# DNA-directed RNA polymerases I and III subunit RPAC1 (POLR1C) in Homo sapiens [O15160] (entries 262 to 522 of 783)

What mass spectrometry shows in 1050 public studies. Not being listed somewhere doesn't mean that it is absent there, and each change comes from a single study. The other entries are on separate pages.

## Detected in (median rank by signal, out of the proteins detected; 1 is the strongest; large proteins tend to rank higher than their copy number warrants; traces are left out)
  U-87 MG cells: rank 2300 of 7900 (2 studies, 2300 to 2400)
  HEK293A cells: rank 1800 of 4400 (1 study)
  VM-Cub-1 cells: rank 1300 of 2400 (1 study)
  HaCaT cells: rank 2000 of 5800 (5 studies, 960 to 3600)
  HMC3 cells: rank 2400 of 8100 (2 studies, 2300 to 2400)
  iPSC-derived endothelial cells: rank 2200 of 6700 (1 study)
  testis: rank 1200 of 2000 (1 study)
  Expi293F cells: rank 1600 of 3400 (1 study)
  THP-1 macrophages: rank 2000 of 5500 (6 studies, 1800 to 2300)
  NCI-H838 cells: rank 1500 of 3100 (1 study)
  N/TERT keratinocytes: rank 1800 of 4700 (1 study)
  A549-ACE2 cells: rank 2000 of 5700 (3 studies, 1100 to 2200)
  HSC-6 cells: rank 1500 of 3200 (1 study)
  bronchial epithelial cells: rank 1800 of 4600 (2 studies, 760 to 2900)
  SNU-C5 cells: rank 2400 of 8000 (1 study)
  BT12 cells: rank 1300 of 2400 (1 study)
  gingival fibroblasts (Homo sapiens with Human alphaherpesvirus 1): rank 2000 of 5200 (1 study)
  U251 cells: rank 2000 of 5400 (3 studies, 1300 to 2300)
  SK-HEP-1 cells: rank 1600 of 3600 (1 study)
  PANC-1 and stellate cell co-culture: rank 1300 of 2200 (1 study)
  AC16 cells (Homo sapiens with Severe acute respiratory syndrome coronavirus 2): rank 1800 of 4400 (1 study)
  MM.1S cells: rank 2000 of 5600 (8 studies, middle half 1800 to 2400)
  HCC1937 cells: rank 1700 of 4100 (1 study)
  SK-OV-3 cells: rank 1800 of 4400 (4 studies, 1200 to 2200)
  SD-1 cells: rank 2100 of 5700 (1 study)
  Huh1 cells: rank 2100 of 5900 (2 studies, 2000 to 2200)
  1BR3-hTERT cells: rank 2400 of 7400 (1 study)
  OV231 cells: rank 2300 of 7200 (1 study)
  HGEK-16 gingival keratinocytes (Homo sapiens with Aggregatibacter aphrophilus): rank 1600 of 3300 (1 study)
  iPSC-derived podocytes: rank 1600 of 3400 (1 study)
  RD cells: rank 2400 of 7700 (2 studies, 1900 to 3000)
  SKOV3-IP1 cells: rank 2200 of 6300 (1 study)
  fibroblasts (Homo sapiens with human cytomegalovirus): rank 2200 of 6600 (1 study)
  143B cells: rank 1800 of 4500 (1 study)
  PEO1 cells: rank 2200 of 6300 (1 study)
  transplanted colon organoids: rank 1900 of 4700 (1 study)
  OMM2.5 cells: rank 1600 of 3400 (1 study)
  Huh7 xenograft tumor (Homo sapiens with Mus musculus): rank 1800 of 4400 (1 study)
  pancreatic cancer cells: rank 2200 of 6300 (3 studies, 2100 to 2500)
  cancer-associated fibroblasts: rank 2300 of 6700 (2 studies, 2200 to 2300)
  cardiac organoids: rank 2200 of 6600 (1 study)
  mammary epithelial and breast cancer cell lines: rank 1800 of 4300 (1 study)
  ACHN cells: rank 1600 of 3400 (1 study)
  iPSC-derived cardiac cells: rank 2300 of 6800 (1 study)
  ABC-1 cells: rank 1600 of 3300 (1 study)
  NCI-H2030 cells: rank 2100 of 5600 (2 studies, 1900 to 2400)
  U1 cells (Homo sapiens with Human immunodeficiency virus 1): rank 2300 of 6400 (1 study)
  luminal progenitor cells: rank 2100 of 5800 (1 study)
  T2 cells: rank 1900 of 4700 (1 study)
  urothelial tumoroids: rank 1700 of 3800 (1 study)
  iPSC-derived cardiomyocytes: rank 2200 of 6200 (5 studies, 1900 to 3600)
  SaOS-2 cells: rank 2400 of 7000 (1 study)
  A549 cells (Homo sapiens with Human adenovirus C serotype 5): rank 2100 of 5600 (1 study)
  SQ20B cells: rank 1600 of 3200 (1 study)
  VCaP cells: rank 2200 of 6300 (2 studies, 1900 to 2600)
  HGEK-16 gingival keratinocytes: rank 1600 of 3100 (1 study)
  umbilical vein endothelial cells: rank 2200 of 5900 (3 studies, 1900 to 3200)
  dermal lymphatic endothelial cells: rank 1900 of 4600 (1 study)
  U937 cells: rank 2200 of 5800 (5 studies, 1600 to 3300)
  ALL-SIL cells: rank 1600 of 3300 (1 study)
  BJ-5ta cells: rank 2300 of 6400 (1 study)
  H4 neuroglioma cells: rank 1700 of 3500 (1 study)
  WaGa cells (Homo sapiens with Merkel cell polyomavirus): rank 1800 of 4200 (1 study)
  kidney tubules: rank 2000 of 5000 (1 study)
  Caki-2 cells: rank 1600 of 3300 (1 study)
  RPTEC/TERT1 cells: rank 1700 of 3300 (2 studies, 1600 to 1700)
  293T cells: rank 2100 of 5400 (2 studies, 1500 to 2700)
  iPS cells: rank 1800 of 3800 (4 studies, 1600 to 2000)
  C1R cells: rank 1400 of 2200 (1 study)
  rectal cancer: rank 1800 of 4000 (1 study)
  iPSC-derived myoblasts: rank 2200 of 5700 (1 study)
  A549 cells (Homo sapiens with Severe acute respiratory syndrome coronavirus 2): rank 1800 of 4100 (4 studies, 1300 to 3800)
  A1847 cells: rank 1900 of 4400 (1 study)
  WM-266-4 cells: rank 1400 of 2500 (1 study)
  P12-ICHIKAWA cells: rank 1700 of 3300 (1 study)
  LN-229 cells: rank 1600 of 2900 (1 study)
  breast cell lines: rank 1400 of 2300 (1 study)
  keratinocytes: rank 1900 of 4100 (6 studies, 1100 to 2100)
  SW1710 cells: rank 1500 of 2500 (1 study)
  SUP-T1 cells: rank 1500 of 2700 (2 studies, 1400 to 1700)
  MKN cells: rank 1400 of 2200 (1 study)
  PeTa cells: rank 1800 of 3700 (1 study)
  RMG-1 cells: rank 1500 of 2500 (1 study)
  UPMM2 cells: rank 1600 of 3000 (1 study)
  A673 cells: rank 2300 of 5900 (2 studies, 2200 to 2300)
  RPE1 cells: rank 1600 of 3000 (5 studies, 910 to 2700)
  IMR-90 cells: rank 2500 of 7500 (1 study)
  A549-ACE2 cells (Homo sapiens with Severe acute respiratory syndrome-related coronavirus): rank 2200 of 5700 (1 study)
  CCRF-CEM cells: rank 1800 of 3600 (1 study)
  H1792 cells: rank 1600 of 2900 (1 study)
  brain microvascular endothelial cells: rank 2100 of 4900 (5 studies, 1800 to 2300)
  RCC4 cells: rank 2400 of 6300 (1 study)
  T47D cells: rank 2100 of 5200 (6 studies, 1400 to 4100)
  Huh7 cells (Homo sapiens with SARS coronavirus): rank 2400 of 6500 (1 study)
  KBM-7 cells: rank 2600 of 7500 (1 study)
  CD4+ CAR-T cells: rank 2200 of 5100 (1 study)
  ChiPS4 cells: rank 1900 of 3900 (1 study)
  SIG-M5 cells: rank 2300 of 5800 (1 study)
  HPAC cells: rank 2400 of 6100 (1 study)
  JJN-3 cells: rank 2800 of 8400 (1 study)
  AsPC-1 cells: rank 2200 of 5300 (2 studies, 1800 to 2600)
  UM-UC-3 cells: rank 2000 of 4100 (2 studies, 1700 to 2200)
  skin-derived mast cells: rank 1900 of 4100 (1 study)
  H1975 cells: rank 1700 of 3000 (1 study)
  OE33 cells: rank 2100 of 4600 (2 studies, 1600 to 2500)
  BT-549 cells: rank 2300 of 5900 (4 studies, 1200 to 4000)
  A549 cells (Homo sapiens with Influenza B virus): rank 2200 of 5300 (1 study)
  Calu-3 cells (Homo sapiens with Severe acute respiratory syndrome coronavirus 2): rank 2600 of 7400 (4 studies, 1700 to 2800)
  SK-N-SH cells (Homo sapiens with Severe acute respiratory syndrome coronavirus 2): rank 2100 of 4600 (1 study)
  cerebral organoids: rank 2500 of 6800 (5 studies, 2200 to 3100)
  2102Ep cells: rank 1700 of 3200 (1 study)
  bone marrow leukemic blasts: rank 1400 of 2200 (1 study)
  iPSC-derived cardiomyocyte differentiation culture: rank 2000 of 4400 (1 study)
  CD34+ bone marrow cells: rank 2000 of 4100 (1 study)
  HGEK-16 gingival keratinocytes (Homo sapiens with Aggregatibacter actinomycetemcomitans): rank 1800 of 3300 (1 study)
  urothelial tumor cells: rank 1900 of 3700 (1 study)
  induced neurons: rank 2500 of 6700 (4 studies, 1900 to 3200)
  SiHa cells (Homo sapiens with Human papillomavirus type 16): rank 1900 of 3900 (1 study)
  HMEC-1 cells: rank 1800 of 3300 (1 study)
  honeycomb cyst airway: rank 1800 of 3500 (1 study)
  exocrine pancreas: rank 2400 of 5800 (2 studies, 2000 to 2800)
  C3A cells: rank 1800 of 3400 (1 study)
  iPSC-derived dopaminergic neurons: rank 2900 of 8800 (1 study)
  HPNE cells: rank 2200 of 4900 (1 study)
  telencephalic organoids: rank 2400 of 5900 (1 study)
  Burkitt lymphoma tumor: rank 2200 of 4900 (1 study)
  Panc 10.05 cells: rank 2300 of 5500 (1 study)
  451Lu cells: rank 2000 of 4000 (1 study)
  MDA-MB-468 cells: rank 2300 of 5600 (5 studies, 1000 to 3600)
  A549 cells (Homo sapiens with Simian adenovirus Y25 with Severe acute respiratory syndrome coronavirus 2): rank 2500 of 6400 (1 study)
  293T cells (Homo sapiens with Severe acute respiratory syndrome coronavirus 2): rank 2700 of 7600 (1 study)
  HSB-2 cells: rank 1800 of 3300 (1 study)
  HMy2.C1R cells: rank 2800 of 7700 (1 study)
  SK-N-SH cells (Homo sapiens with West Nile virus): rank 1800 of 3200 (1 study)
  OCI-Ly1 cells: rank 2800 of 7900 (1 study)
  CD8+ CAR-T cells: rank 2500 of 6400 (1 study)
  PEER cells: rank 1800 of 3400 (1 study)
  Huh7 cells (Homo sapiens with Severe acute respiratory syndrome coronavirus 2): rank 2400 of 5900 (2 studies, 1800 to 3000)
  SKM-1 cells: rank 2400 of 6000 (1 study)
  placenta barrier model: rank 2600 of 7000 (1 study)
  pancreatic duct-like organoids: rank 2300 of 5200 (2 studies, 2000 to 2500)
  THP-1 cells (Homo sapiens with Mycobacterium marinum): rank 1700 of 3100 (1 study)
  SK-N-SH cells: rank 1800 of 3300 (1 study)
  meibomian gland carcinoma cells: rank 1900 of 3800 (1 study)
  CuFi-5 cells: rank 1900 of 3700 (1 study)
  bone marrow mesenchymal stem cells: rank 2400 of 5500 (2 studies, 2200 to 2500)
  RERF-LC-KJ cells: rank 1800 of 3300 (1 study)
  dermal microvascular endothelial cells: rank 2600 of 6700 (2 studies, 1400 to 3800)
  aortic endothelial cells: rank 3000 of 8600 (1 study)
  cortical organoids: rank 2100 of 4100 (2 studies, 2000 to 2200)
  SK-N-SH cells (Homo sapiens with Japanese encephalitis virus): rank 1800 of 3200 (1 study)
  SCC61 cells: rank 1900 of 3300 (1 study)
  NUGC cells: rank 1500 of 2200 (1 study)
  CD3+ T cells: rank 1800 of 3100 (1 study)
  RC-K8 cells: rank 2900 of 7800 (1 study)
  RT-112 cells: rank 1600 of 2600 (2 studies, 1600 to 1700)
  esophagus: rank 2500 of 5900 (2 studies, 1700 to 3300)
  brain endothelial cells: rank 3000 of 8500 (1 study)
  organotypic epidermis: rank 2700 of 6700 (1 study)
  LS174T cells: rank 2200 of 4700 (2 studies, 1300 to 3200)
  bone marrow plasma cells: rank 2300 of 4900 (2 studies, 1900 to 2700)
  MEL202 R625G-DEG cells: rank 2900 of 7900 (1 study)
  melanoma: rank 2800 of 7300 (3 studies, 960 to 4000)
  induced hepatocytes: rank 2500 of 5900 (1 study)
  pericytes (Homo sapiens with Severe acute respiratory syndrome coronavirus 2): rank 2600 of 6500 (1 study)
  pancreatic stellate cells: rank 2100 of 4200 (1 study)
  iPSC-derived astrocytes: rank 2700 of 6800 (4 studies, 1900 to 4300)
  cardiac fibroblasts: rank 2100 of 3900 (1 study)
  IMR-32 cells: rank 1900 of 3200 (1 study)
  neuroblastoma cells: rank 2000 of 3800 (1 study)
  astrocytes (Homo sapiens with Human immunodeficiency virus 1 with Severe acute respiratory syndrome coronavirus 2): rank 2500 of 5600 (1 study)
  GSC456 glioblastoma stem cells: rank 2800 of 7000 (1 study)
  diffuse intrinsic pontine glioma cells: rank 2000 of 3800 (1 study)
  osteoblasts: rank 2800 of 7100 (1 study)
  ventricular zone: rank 1700 of 2600 (1 study)
  liver sinusoidal endothelial cells: rank 2700 of 6800 (1 study)
  HCCLM3 cells: rank 2500 of 5800 (1 study)
  TEX cells: rank 2700 of 6800 (1 study)
  granulosa cells: rank 2300 of 4600 (3 studies, 2200 to 2500)
  dental pulp stem cells: rank 2200 of 4400 (1 study)
  iPSC-derived neurons: rank 2700 of 6800 (6 studies, 930 to 3200)
  NCI-H1568 cells: rank 2800 of 7200 (1 study)
  N/TERT-1 keratinocytes: rank 2800 of 6900 (1 study)
  HLE-B3 cells: rank 2300 of 4600 (1 study)
  MOLT-16 cells: rank 1900 of 3400 (1 study)
  LPS141 cells: rank 2700 of 6600 (1 study)
  peripheral blood mononuclear cells: rank 2600 of 5900 (2 studies, 2100 to 3100)
  HFFF-TERT fibroblasts (Homo sapiens with Human betaherpesvirus 5): rank 2800 of 7000 (2 studies, 1800 to 3800)
  naive T cells: rank 2500 of 5400 (1 study)
  Hs 578T cells: rank 2500 of 5600 (2 studies, 1800 to 3300)
  bladder cancer cell lines: rank 2400 of 4900 (1 study)
  skin fibroblasts: rank 2200 of 4400 (7 studies, 1900 to 2700)
  teratoma: rank 2000 of 3400 (1 study)
  Kasumi-1 cells: rank 2400 of 5000 (2 studies, 2300 to 2500)
  exocrine pancreas parenchyma: rank 2600 of 5900 (1 study)
  T24 cells: rank 2600 of 5700 (3 studies, 2100 to 3200)
  A-498 cells: rank 2500 of 5300 (2 studies, 1800 to 3200)
  SCC-25 cells: rank 1900 of 3300 (1 study)
  ECRF24 cells: rank 2000 of 3300 (1 study)
  SNU-387 cells: rank 2700 of 6300 (2 studies, 2100 to 3300)
  pericytes (Homo sapiens with Human immunodeficiency virus 1 with Severe acute respiratory syndrome coronavirus 2): rank 2800 of 6500 (1 study)
  HPB-ALL cells: rank 2000 of 3200 (1 study)
  epidermis of skin equivalent: rank 2100 of 3700 (1 study)
  pancreas: rank 2700 of 6200 (3 studies, 1000 to 3100)
  NCI-H1650 cells: rank 2000 of 3300 (1 study)
  intrahepatic cholangiocarcinoma cell lines: rank 1800 of 2700 (1 study)
  A549-hACE2 cells (Homo sapiens with Severe acute respiratory syndrome coronavirus 2): rank 2800 of 6700 (1 study)
  glioma stem cells: rank 3200 of 8500 (2 studies, 2100 to 4200)
  articular chondrocytes: rank 2900 of 7200 (1 study)
  GAMG cells: rank 2900 of 7000 (2 studies, 1800 to 4000)
  KARPAS-45 cells: rank 2000 of 3400 (1 study)
  Caco-2 cells: rank 2600 of 5700 (4 studies, 2000 to 3200)
  LOUCY cells: rank 2100 of 3600 (1 study)
  hepatocyte-like cells: rank 2000 of 3300 (1 study)
  conventional CD4+ T cells: rank 1900 of 3000 (1 study)
  trophectoderm stem cells: rank 1900 of 3000 (1 study)
  PNT1A cells: rank 2500 of 5300 (1 study)
  pancreatic neuroendocrine neoplasm: rank 2900 of 7000 (1 study)
  iPSC-derived retinal pigment epithelium: rank 3000 of 7600 (1 study)
  double-positive cells: rank 2700 of 5800 (1 study)
  liver metastasis: rank 2900 of 7000 (1 study)
  mesenchymal stem cells: rank 2900 of 6900 (2 studies, 2400 to 3400)
  BT40 cells: rank 2400 of 4600 (1 study)
  HFF-1 cells (Homo sapiens with Human betaherpesvirus 5): rank 2500 of 5100 (1 study)
  stem cell-derived cerebral organoids: rank 2600 of 5600 (1 study)
  SF188 cells: rank 1900 of 2800 (1 study)
  Huh-7 Lunet cells: rank 1800 of 2700 (1 study)
  KGN cells: rank 2300 of 4100 (3 studies, 2000 to 2500)
  Caco-2 cells (Homo sapiens with Severe acute respiratory syndrome coronavirus 2): rank 2500 of 5100 (4 studies, 1400 to 3500)
  tumor: rank 2800 of 6200 (1 study)
  skeletal muscle myotubes: rank 2100 of 3600 (1 study)
  regulatory T cells: rank 2000 of 3100 (1 study)
  iPSC-derived macrophages: rank 3000 of 7200 (2 studies, 2600 to 3500)
  neural stem cell spheroids: rank 1800 of 2600 (1 study)
  astrocytes (Homo sapiens with Severe acute respiratory syndrome coronavirus 2): rank 2700 of 5600 (1 study)
  lung endothelial cells: rank 3300 of 8500 (1 study)
  A549-hACE2 cells: rank 2900 of 6700 (1 study)
  MDA-MB-231-LM2 cells: rank 2700 of 5600 (1 study)
  lung: rank 3100 of 7300 (4 studies, 2400 to 4100)
  kidney endothelial cells: rank 3300 of 8500 (1 study)
  iPSC-derived astrocytes (Homo sapiens with JC polyomavirus): rank 3100 of 7600 (1 study)
  glioblastoma cells: rank 2900 of 6400 (5 studies, 1600 to 4300)
  skull: rank 2400 of 4200 (2 studies, 1300 to 3400)
  jejunal enterocytes: rank 2800 of 6200 (1 study)
  NALM-6 cells: rank 3300 of 8100 (1 study)
  blood outgrowth endothelial cells: rank 3300 of 8300 (1 study)
  neurons: rank 2800 of 5800 (1 study)
  iPSC-derived cortical neurons: rank 2700 of 5500 (2 studies, 2500 to 2800)
  fibroblasts: rank 3000 of 6800 (5 studies, 1400 to 3500)
  kidney organoids: rank 2300 of 3800 (2 studies)
  cardiac endothelial cells: rank 3400 of 8400 (1 study)
  skin: rank 2600 of 5000 (4 studies, 2000 to 3200)
  colon goblet cells: rank 3000 of 6800 (1 study)
  fibroblasts (Homo sapiens with Human betaherpesvirus 5): rank 3000 of 6900 (1 study)
  ovarian tumor: rank 3200 of 7300 (3 studies, 2700 to 3400)
  cervical squamous cell carcinoma cells: rank 2900 of 6300 (1 study)
  vertebra bone marrow: rank 2700 of 5400 (1 study)
  adipose-derived stem cells: rank 2100 of 3100 (1 study)
  OVCAR-8 cells: rank 3000 of 6300 (2 studies, 2900 to 3000)
  pericytes: rank 3000 of 6500 (1 study)
  differentiated neural progenitor cells: rank 2900 of 5900 (1 study)